**Adamts18 A disintegrin and metalloproteinase with thrombospondin motifs 18, Mus musculus [Q4VC17]**

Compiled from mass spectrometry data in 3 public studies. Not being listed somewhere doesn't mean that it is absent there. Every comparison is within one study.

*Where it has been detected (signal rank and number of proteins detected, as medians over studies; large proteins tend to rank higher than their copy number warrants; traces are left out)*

cortical GFP-negative cells  rank 1000 of 4700 (1 study)
cortex  rank 2600 of 6700 (1 study)

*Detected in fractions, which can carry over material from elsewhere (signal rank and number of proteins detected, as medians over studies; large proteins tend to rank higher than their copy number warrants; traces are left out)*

gonadal white adipocytes, culture medium  rank 2100 of 6900 (1 study)

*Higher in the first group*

medium from Atg7 knockout adipocytes vs medium from wild type adipocytes, both on high-fat diet, in medium conditioned for 24 h by gonadal white adipose tissue adipocytes from high-fat-diet-fed mice: 2.1-fold (n=4)